# Gallus gallus NWD1, WD_REPEATS_REGION domain-containing protein

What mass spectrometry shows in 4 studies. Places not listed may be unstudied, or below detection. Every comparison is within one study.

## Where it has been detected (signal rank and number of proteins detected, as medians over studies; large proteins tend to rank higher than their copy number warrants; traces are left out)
* chondrogenic micromass culture; #500 of 5900 (1 study)
* bursa of Fabricius (Gallus gallus with Reticuloendotheliosis virus); #1200 of 5600 (1 study)
* midbrain; #1600 of 5800 (1 study)

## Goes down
* day 6 vs day 1 of chondrogenic culture, in chondrogenic micromass cultures from chicken embryonic limb bud chondroprogenitor cells: 2.2-fold (n=3)

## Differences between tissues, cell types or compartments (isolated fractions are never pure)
* migrasomes (collagen) vs cell body, in Gallus gallus embryo cells: 2.3-fold lower (n=3)
* migrasomes (trypsin) vs cell body, in Gallus gallus embryo cells: 2.3-fold lower (n=2)